== Bacillus subtilis hemE – Uroporphyrinogen decarboxylase ==

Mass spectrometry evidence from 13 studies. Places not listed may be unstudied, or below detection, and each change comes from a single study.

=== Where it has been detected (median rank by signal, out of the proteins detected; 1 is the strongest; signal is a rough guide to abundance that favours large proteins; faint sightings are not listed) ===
- pellicle biofilm [#590 of 2500 (1 study)]
- spores and germinating cells [#500 of 1500 (1 study)]
- cultured cells [#690 of 1700 (8 studies, middle half 570 to 760)]
- spores [#830 of 1500 (2 studies, 670 to 980)]

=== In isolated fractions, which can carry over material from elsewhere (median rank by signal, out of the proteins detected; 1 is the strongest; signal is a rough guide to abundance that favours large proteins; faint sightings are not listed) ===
- cultured cells, soluble fraction [#290 of 1700 (1 study)]

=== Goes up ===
- Bacillus subtilis 168 cells grown in LB; transition phase vs late exponential phase, wild type: 2.7x (n=4)

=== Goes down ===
- cytosolic proteins of Bacillus subtilis 168 trp+ grown in Belitsky minimal medium; 1 mM diamide for 1 h vs untreated control: 8.4x (n=3)
- Bacillus subtilis PY79 cells with clean deletion of rsbRA-rsbS and all other stressosome components; 3% ethanol (60 min) vs untreated, in stressosome deletion strain: 1.6x (n=3)